Title: SCG5, Secretogranin V, Bos taurus

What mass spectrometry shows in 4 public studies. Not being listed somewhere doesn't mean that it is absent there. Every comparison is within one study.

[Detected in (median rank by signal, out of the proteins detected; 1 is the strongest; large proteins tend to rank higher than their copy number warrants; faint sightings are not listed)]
anterior pituitary	#34 of 3800 (1 study)
vitreous humor	#180 of 1200 (1 study)
arcuate nucleus	#1400 of 4300 (1 study)

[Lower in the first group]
anterior pituitary gland of 21-week-old Angus heifer calves | high plane of nutrition vs moderate plane of nutrition | 1.5× (n=12)
culture medium of knee articular cartilage explants from 1-2-week-old calves | TNFα/IL-6/sIL-6R cytokines vs untreated | 15× (n=3)
culture medium of knee articular cartilage explants from 1-2-week-old calves | mechanical injury vs uninjured | 2.8× (n=3)
culture medium of knee articular cartilage explants from 1-2-week-old calves | injury plus cytokines vs untreated | 16× (n=3)
culture medium of knee articular cartilage explants from 1-2-week-old calves | dexamethasone vs untreated | 6.3× (n=3)
culture medium of knee articular cartilage explants from 1-2-week-old calves | dexamethasone vs none, both after mechanical injury | 3.2× (n=3)